**5'-nucleotidase, lipoprotein e(P4) family (hel) in Aggregatibacter aphrophilus**

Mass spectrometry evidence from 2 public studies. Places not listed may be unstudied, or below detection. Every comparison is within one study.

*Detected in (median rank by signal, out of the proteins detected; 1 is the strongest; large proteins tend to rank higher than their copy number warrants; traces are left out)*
cultured cells | #6 of 1600 (1 study)

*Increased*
immortalized human gingival keratinocyte HGEK-16 cells | HK83 Δhcp vs wild-type HK83, both with A. actinomycetemcomitans JP2 | 3.1× (n=6)
immortalized human gingival keratinocyte HGEK-16 cells | HK83 Δtle5 Δglh vs wild-type HK83, both with A. actinomycetemcomitans JP2 | 3.6× (n=6)